## Abcg2, Broad substrate specificity ATP-binding cassette transporter ABCG2 in Mus musculus

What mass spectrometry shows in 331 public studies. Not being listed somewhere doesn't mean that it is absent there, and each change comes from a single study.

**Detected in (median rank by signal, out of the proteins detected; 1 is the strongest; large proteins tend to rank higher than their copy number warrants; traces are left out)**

- muscle stem cells | #150 of 6900 (1 study)
- cerebral microvessels | #260 of 2300 (1 study)
- kidney | #410 of 4600 (28 studies, middle half 340 to 490)
- urine | #210 of 640 (3 studies, 160 to 300)
- kidney cortex | #360 of 1700 (2 studies, 330 to 400)
- kidney tubules | #780 of 6100 (2 studies, 560 to 1000)
- feces (microbial community with Mus musculus) | #280 of 750 (1 study)
- kidney (Mus musculus with Mouse kidney parvovirus) | #490 of 2100 (1 study)
- reticulocytes | #520 of 2000 (1 study)
- sperm | #770 of 4200 (3 studies, 680 to 1200)
- brain endothelial cells | #680 of 3100 (7 studies, 240 to 1100)
- forebrain | #1200 of 7600 (1 study)
- glomerulus | #1000 of 4200 (5 studies, 490 to 3900)
- small intestine epithelium | #1100 of 4200 (2 studies, 790 to 1400)
- abscess interface (Mus musculus with Staphylococcus aureus) | #800 of 2200 (1 study)
- primary hepatocytes | #1200 of 4900 (2 studies, 1100 to 1300)
- skeletal muscle endothelial cells | #540 of 810 (1 study)
- kidney glomerulus | #1900 of 8800 (1 study)
- hepatoma cells | #1900 of 8600 (1 study)
- ileum | #1600 of 6100 (1 study)
- jejunum | #1600 of 5400 (3 studies, 1400 to 2600)
- intestinal epithelial cells | #1800 of 7300 (1 study)
- circle of Willis | #1400 of 4000 (1 study)
- tenocytes | #1900 of 6200 (1 study)
- liver | #1700 of 5200 (73 studies, middle half 1300 to 2200)
- AML12 cells | #1800 of 5800 (2 studies, 1200 to 2500)
- bEnd.3 cells | #1800 of 5300 (2 studies)
- CLU177 cells | #1600 of 4100 (1 study)
- embryonic fibroblasts | #2100 of 6600 (16 studies, middle half 1700 to 2800)
- glomeruli | #2600 of 9700 (1 study)
- small intestine | #2100 of 6000 (2 studies, 1900 to 2200)
- dorsal root ganglion | #2400 of 7900 (3 studies, 2300 to 2400)
- GT1-7 cells | #1600 of 3700 (1 study)
- lymph node fibroblastic reticular cells | #1400 of 2800 (1 study)
- glomerular endothelial cells | #1800 of 4000 (1 study)
- C2C12 cells | #2200 of 6100 (2 studies, 2100 to 2400)
- bone marrow | #2500 of 7600 (2 studies)
- sciatic nerve | #2400 of 6700 (4 studies, 1600 to 3100)
- spleen | #2700 of 7800 (8 studies, middle half 2000 to 3000)
- colon epithelium (Mus musculus with Citrobacter rodentium) | #2400 of 6300 (1 study)
- intestine | #2600 of 7600 (3 studies, 2400 to 2600)
- cortex | #2500 of 6700 (1 study)
- hepatocytes | #2300 of 5300 (4 studies, 1500 to 3700)
- mesangial cells | #1900 of 3500 (1 study)
- gastrocnemius muscle | #2100 of 4300 (2 studies, 1800 to 2400)
- embryo | #2500 of 5700 (1 study)
- tendon | #2000 of 3600 (1 study)
- skeletal muscle | #2500 of 5900 (2 studies, 2000 to 3000)
- cortical astrocytes | #2700 of 6500 (1 study)
- cecum | #2200 of 4200 (1 study)
- immortalized macrophages | #2400 of 4900 (1 study)
- immortalized bone marrow-derived macrophages | #2700 of 6300 (1 study)
- NIH-3T3 cells | #2700 of 5800 (2 studies, 2200 to 3100)
- T-cell blasts | #2300 of 4100 (1 study)
- MEF cells | #2600 of 5100 (1 study)
- quadriceps muscle | #2500 of 4700 (2 studies, 2300 to 2600)
- embryonic stem cells | #2700 of 5600 (13 studies, middle half 2400 to 3500)
- femur | #2900 of 6200 (1 study)
- colon | #3200 of 7500 (5 studies, 1500 to 5800)
- BV-2 cells | #3300 of 8100 (1 study)
- thalamus | #3500 of 8800 (1 study)
- cardiomyocytes | #2800 of 5800 (2 studies, 2100 to 3600)
- pelvis | #2900 of 6100 (1 study)
- liver endothelial cells | #2400 of 4100 (1 study)
- podocytes | #3300 of 7400 (1 study)
- subcutaneous adipose tissue | #3000 of 6200 (2 studies, 2600 to 3400)
- large intestine | #3300 of 7300 (1 study)
- gonadal adipose tissue | #3100 of 6400 (1 study)
- hippocampus | #3100 of 6000 (17 studies, middle half 2600 to 4000)
- visceral adipose tissue | #3100 of 6400 (2 studies, 2300 to 4000)
- forearm bone | #3200 of 6400 (1 study)
- cerebral cortex | #3200 of 6600 (7 studies, 2400 to 4800)
- natural killer cells | #2700 of 4600 (1 study)
- lung | #3500 of 7400 (8 studies, middle half 2900 to 4000)
- proximal colon | #3100 of 5900 (1 study)
- colon epithelial cells | #3400 of 6800 (3 studies, 2700 to 4200)
- cardiac outflow tract | #3200 of 6200 (1 study)
- paw skin | #3400 of 6900 (2 studies)
- subcutaneous white adipose tissue | #3200 of 6100 (3 studies, 2900 to 3900)
- microglia | #3400 of 6700 (6 studies, 2700 to 4400)
- brain | #3400 of 6700 (20 studies, middle half 3000 to 3900)
- heart | #3100 of 5500 (7 studies, 1300 to 4300)
- right atrium | #3100 of 5500 (1 study)
- calvaria | #2800 of 4600 (1 study)
- corpus callosum | #3000 of 5100 (2 studies)
- ovary | #3500 of 6900 (2 studies, 3200 to 3800)
- distal colon | #3300 of 6000 (1 study)
- brown adipose tissue | #3300 of 6000 (5 studies, 3000 to 3800)
- mIMCD-3 cells | #3000 of 5100 (2 studies, 3000 to 3100)
- thoracic aorta | #3800 of 7900 (1 study)
- gonadal white adipocytes | #3800 of 7600 (1 study)
- adipose tissue | #3500 of 6500 (1 study)
- striatum | #3700 of 7200 (4 studies, 3100 to 5200)
- spinal cord neural stem cells | #3200 of 5400 (1 study)
- somites | #3800 of 7500 (1 study)
- retina | #3600 of 6700 (4 studies, 3000 to 4200)
- Th2 cells | #3700 of 7100 (1 study)
- N9 microglia | #3500 of 6300 (1 study)
- blood progenitor cells | #4000 of 8300 (1 study)
- pancreatic epithelial cells | #3300 of 5400 (1 study)
- anterior presomitic mesoderm | #3900 of 7500 (1 study)
- gastruloids | #3200 of 5000 (1 study)
- embryo head | #3900 of 7400 (1 study)
- soleus muscle | #3200 of 5000 (3 studies, 3200 to 3400)
- pericytes | #3200 of 5000 (1 study)
- left atrium | #3400 of 5500 (1 study)
- left ventricle | #3200 of 4800 (1 study)
- fibroblasts | #4200 of 7900 (1 study)
- MIN6 cells | #4300 of 8300 (1 study)
- right ventricle | #3400 of 5000 (2 studies, 3300 to 3400)
- neural retina | #3800 of 6200 (2 studies, 3300 to 4300)
- Hepa 1-6 cells | #4200 of 7800 (1 study)
- IMG microglial cells | #4200 of 7700 (2 studies, 3400 to 5100)
- spinal cord stem cell cultures | #4300 of 7700 (1 study)
- cerebellum | #3800 of 6200 (2 studies, 3500 to 4200)
- cultured microglia | #4100 of 7000 (1 study)
- heart left ventricle | #3500 of 5100 (1 study)
- diaphragm | #3900 of 6100 (1 study)
- head | #3800 of 5800 (1 study)
- astrocytes | #3900 of 6200 (1 study)
- CGR8 cells | #3900 of 6000 (1 study)
- stomach | #4400 of 7700 (2 studies, 4100 to 4700)
- J774A.1 cells | #3900 of 5900 (1 study)
- hypothalamus | #4200 of 6700 (4 studies, 3000 to 4500)
- posterior presomitic mesoderm | #4400 of 7400 (1 study)
- lung adenocarcinoma cells | #3900 of 5500 (1 study)
- prefrontal cortex | #4200 of 6400 (1 study)
- testis | #4700 of 7800 (2 studies, 3700 to 5700)
- pluripotent stem cells | #4500 of 7000 (1 study)
- lung fibroblasts | #4700 of 7100 (1 study)
- spinal cord macrophages | #5400 of 8400 (1 study)

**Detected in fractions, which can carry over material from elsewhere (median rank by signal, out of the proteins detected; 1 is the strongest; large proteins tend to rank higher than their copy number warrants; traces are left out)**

- kidney, integral membranes | #60 of 1700 (1 study)
- embryonic stem cells, cell surface | #130 of 1000 (1 study)
- brain microvessels, microvascular fragments | #500 of 9100 (1 study)
- adipocytes, extracellular vesicles | #360 of 1800 (1 study)
- intestine, integral membranes | #460 of 1900 (1 study)
- kidney tubular epithelial cells, mitochondria | #390 of 1400 (1 study)
- C2C12 cells, nucleus | #910 of 5800 (1 study)
- small intestinal epithelial cells, membranes | #1800 of 6400 (1 study)

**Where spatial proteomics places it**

- plasma membrane | cortical neurons, liver, E14TG2a cells

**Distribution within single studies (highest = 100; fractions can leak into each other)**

- right atrium 100, right ventricle 78, left atrium 67, left ventricle 26
- glomerular endothelial cells 100, mesangial cells 75, podocytes 35
- kidney 100, liver 24, brain 17
- kidney 100, lung 1
- BV-2 cells 100, microglia 50, cultured microglia 49
- cerebral cortex 100, hippocampus 67, cerebellum 45
- kidney 100, liver 21, brain 13
- kidney 100, liver 21, small intestine 15, spleen 14, down to stomach 6
- sciatic nerve 100, dorsal root ganglion 59, dorsal spinal cord 54, paw skin 31
- fractions of neural stem cells: nucleus 100, whole 77, cytosol 47

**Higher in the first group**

- TLR9 ligand added vs none, in wild-type B cells stimulated with anti-IgM and anti-CD40, in splenic CD23+ B cells from mice, purified and stimulated in vitro: 2.8x (n=4)
- TLR9 ligand added vs none, in Rock1 knockout B cells stimulated with anti-IgM and anti-CD40, in splenic CD23+ B cells from mice, purified and stimulated in vitro: 1.9x (n=4)
- Compound 27 Elovl1 inhibitor (7 days) vs vehicle, in membrane fraction of bone marrow cells from INR leukemic mice co-cultured with bone marrow endothelial cells: 3.2x (n=3)
- sorafenib vs DMSO, in C2C12 mouse myotubes: quantified only in Sorafenib (n=3)
- CD3/CD28 activation for 48 h vs non-stimulated, empty vector, in primary CD4+ T cells from mice transduced with an empty vector: 2.6x (n=4)
- SGC-0946 vs DMSO, in mouse CD8 T cells activated and expanded in culture for 8 days: 3.1x (n=4)
- CD3/CD28 stimulation for 48 h vs not stimulated, Foxk1 knockout, in CD8+ T cells from wild-type mice: quantified only in KO 48 h (n=4)
- 24 h of epiblast-like cell induction vs untreated, in mouse embryonic stem cells (E14TG2a) differentiated towards epiblast-like cells: 1.8x (n=4)
- 48 h of epiblast-like cell induction vs untreated, in mouse embryonic stem cells (E14TG2a) differentiated towards epiblast-like cells: 1.6x (n=4)
- 72 h of epiblast-like cell induction vs untreated, in mouse embryonic stem cells (E14TG2a) differentiated towards epiblast-like cells: 2.1x (n=4)
- serum/LIF steady state vs 2iL ground state, in mouse E14Tg2a embryonic stem cells: 2x (n=3)
- epiblast-like stem cells (72 h) vs 2iL ground state, in mouse E14Tg2a embryonic stem cells: 2.9x (n=3)
- 2iL to serum/LIF for 1 day vs 2iL, in mouse E14Tg2a embryonic stem cells: 1.9x (n=3)
- 2iL to serum/LIF for 3 days vs 2iL, in mouse E14Tg2a embryonic stem cells: 2.5x (n=3); this study has 2 more such comparisons
- Lsd1 knockout vs wild type, in mouse CCE embryonic stem cells: 1.4x (n=4)
- epiblast-like cells (48 h differentiation) vs naive embryonic stem cells, both wild type, in epiblast-like cells differentiated for 48 h from mouse J1 embryonic stem cells vs naive mouse J1 embryonic stem cells cultured in 2i/LIF: 1.5x (n=3)
- Elp3 knockout vs control, both DMSO, in mouse EPP2 pancreatic cancer cells with doxycycline-induced Cas9: 1.5x (n=5)
- Elp3 knockout vs control, both with 50 nM rapamycin, in mouse EPP2 pancreatic cancer cells with doxycycline-induced Cas9: 1.6x (n=5)
- differentiated enterocyte-like state (Wnt inhibition with IWP-2) vs crypt-like state (Wnt stimulation with CHIR99021), in mini-gut organoids grown from mouse Lgr5+ intestinal stem cells in Matrigel: 12x (n=3)
- differentiated (Wnt inhibition, IWP-2) vs crypt-like (Wnt stimulation, CHIR99021), in mini-gut organoids grown in Matrigel from mouse Lgr5+ intestinal stem cells: 12x (n=3)
- 4-OHT-induced Cdk8 deletion (Cdk8/19 knockout) vs ethanol vehicle, in small intestinal organoids from VillinCreER T2 Cdk8 flox/flox Cdk19 knockout mice: 1.6x (n=3)
- 4 weeks vs 1 week of age, in kidney of C57BL/6J mice: 2.9x (n=10)
- lanifibranor (30 mg/kg, 21 days) vs vehicle, in liver of female Lal-/- (lysosomal acid lipase-deficient) mice: 2x (n=4)
- high-fat diet with ethanol in drinking water vs untreated, in peptidisc membrane protein library from liver of mice: 2.2x (n=3)
- MARCH1 overexpression vs control vector, in cell-surface proteins captured from mouse M1 myeloid leukemia cells: 11x (n=5)
- osmotic stress (sucrose 450 mosm/L, 24 h) vs control medium, both mock transfected, in mouse embryonic fibroblast (MEF) cells: 2.1x (n=5)
- osmotic stress (sucrose 450 mosm/L, 24 h) vs control medium, both Bpgm knockdown, in mouse embryonic fibroblast (MEF) cells: 2x (n=5)
- 24 h 2D culture of primary hepatocytes vs whole liver, in primary hepatocytes isolated from liver of adult male C57BL/6NTac mice and 2D-cultured vs liver of adult male C57BL/6NTac mice: 1.9x (n=8)
- ERK inhibitor (24 h) vs DMSO, in primary myoblasts isolated from mouse gastrocnemius muscle and expanded in culture: 2.1x (n=3)
- 14-week-old vs 4-week-old females, in sciatic nerve of C57BL/6J mice: 1.6x (n=3)
- dietary restriction vs ad libitum feeding, in small intestinal crypts of young mice: 2.2x (n=4)
- zygotene vs leptotene spermatocytes, in sorted male germ cells from mouse testis: 2.3x (n=3)

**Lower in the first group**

- obese vs lean mice, ultracentrifugation-isolated AdEVs, in adipocyte-derived extracellular vesicles from epididymal white adipose tissue of male C57BL/6J mice, isolated by ultracentrifugation: 5.7x (n=4)
- FOXO inhibitor vs none, both with L-carnitine under mTOR inhibitor for 5 days, in single pre-implantation mouse embryos: quantified only in 5 d mTORi + carnitine (n=5)
- wild-type C. rodentium-attached cells (6 dpi) vs uninfected, in EpCAM+ colonic epithelial cells sorted from distal colon of C57BL/6 mice: 1.3x (n=3)
- day 3 vs day 0 of reprogramming, wild-type, in mouse embryonic fibroblasts and early iPSC colonies during reprogramming with Yamanaka factors: 1.7x (n=3)
- 2i + LIF medium vs serum + LIF medium, in 46C mouse embryonic stem cells: 1.8x (n=2)
- wild-type LSD1 rescue vs Lsd1 knockout, in mouse CCE embryonic stem cells: 1.4x (n=4)
- LPS (6 h) vs untreated, in immortalized mouse macrophages (wild type): 1.5x (n=3)
- LPS (24 h) vs untreated, in immortalized mouse macrophages (wild type): 1.5x (n=3)
- LPS (6 h) vs untreated, in MARCKS knockout cells, in immortalized mouse macrophages with CRISPR MARCKS knockout: 1.9x (n=3)
- LPS (24 h) vs untreated, in MARCKS knockout cells, in immortalized mouse macrophages with CRISPR MARCKS knockout: 2x (n=3)
- unilateral ureteral obstruction vs sham operation, in kidney of adult mice: 56x (n=5)
- SEKI melanoma xenograft cachexia vs tumour-free controls, males, in liver of BALB/c nude mice: 1.7x (n=2)
- CCl4 vs olive oil control, in liver of male C57BL/6 mice: 1.6x (n=3)
- C26 tumour-bearing cachexia vs PBS control, both vehicle-treated, in liver of adult male CD2F1 mice: 2x (n=4)
- long-acting glucagon analogue vs vehicle, chow diet, in liver of mice: 2.9x (n=4)
- Erk1 R84H vs wild-type Erk1, day 1, in NIH3T3 mouse fibroblast stable clones expressing human Erk1: 2.4x (n=3)
- Erk1 R84H vs wild-type Erk1, day 3, in NIH3T3 mouse fibroblast stable clones expressing human Erk1: 2.4x (n=3)
- postnatal day 5 vs day 2, in oocytes isolated from mouse ovaries: quantified only in P2 (n=6)
- 4 weeks vs 1 week of age, in spleen of C57BL/6J mice: 2.1x (n=10)
- 8 weeks vs 4 weeks of age, in spleen of C57BL/6J mice: 1.6x (n=10)

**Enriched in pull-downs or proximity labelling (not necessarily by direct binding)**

- astrocyte TurboID endfoot pull-down vs tdTomato control pull-down, both PBS-injected, in streptavidin pull-downs of biotinylated proteins from isolated cortical blood vessels of adult mice with astrocyte-specific AAV expression: quantified only in TurboID PBS (n=3)
- hydroxylamine-treated vs no-hydroxylamine control, untreated cells, in acyl-biotin exchange pull-downs from immortalized mouse bone marrow-derived macrophages: quantified only in untreated HA+ (n=3)
- hydroxylamine-treated vs no-hydroxylamine control, LPS-stimulated cells, in acyl-biotin exchange pull-downs from immortalized mouse bone marrow-derived macrophages: quantified only in LPS HA+ (n=3)

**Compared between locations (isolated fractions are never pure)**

- abscess interface vs cortex, 10 days post infection, in Mus musculus: quantified only in Cortex 10 dpi (n=2)
- brain capillary fraction vs whole brain lysate, in Mus musculus: 8.1x higher (n=4)
- isolated brain endothelial cells vs full brain tissue, in Mus musculus: 14x higher (n=4)
- cerebellum vs frontal cortex, in Mus musculus: 2.2x lower (n=8)
- cranial vs spinal motor neurons, both untreated at 0 h, in Mus musculus: 2x higher (n=2)
- villi vs crypts, both pair-fed, in Mus musculus: 2.7x higher (n=7)
- kidney vs brain, in Mus musculus: 5.9x higher (n=2)
- kidney vs brain, in Mus musculus: 7.7x higher (n=2)
- kidney vs liver, ZT4, in Mus musculus nuclear extract: 4.6x higher (n=3)
- kidney vs liver, ZT7, in Mus musculus nuclear extract: 3.7x higher (n=3)
- kidney vs liver, ZT10, in Mus musculus nuclear extract: 20x higher (n=3)
- abscess vs cortex, 10 days post infection, in Mus musculus: quantified only in Cortex 10 dpi (n=2)
- Lgr5-high cells vs Lgr5-low cells, in Mus musculus: 1.8x lower (n=12)
- lobule layer 8 vs lobule layer 1, in hepatocytes sorted by CD73 and E-cadherin from mouse liver: 2.5x lower (n=5)
- liver vs brain, in Mus musculus: 1.4x higher (n=2)
- liver vs brain, in Mus musculus: 1.6x higher (n=2)
- lung vs kidney, in Mus musculus: 470x lower (n=3)
- nucleus vs cytosol, in mouse neural stem cells: 2x higher (n=4)
- podocytes vs endothelial cells, in Mus musculus: 2.7x lower (n=5)
- epithelial cell-enriched fraction vs whole jejunum tissue, in Mus musculus: 1.9x higher (n=9)
- exosomes vs parental cell lysate, in Mus musculus T-cell blasts: 2.3x higher (n=3)

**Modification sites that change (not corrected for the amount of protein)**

- S13 phosphorylation (Q7TMS5): CIDD-0150612 vs vehicle, both on a high-fat diet with insulin challenge, in liver of mice: 2.1x lower (n=9)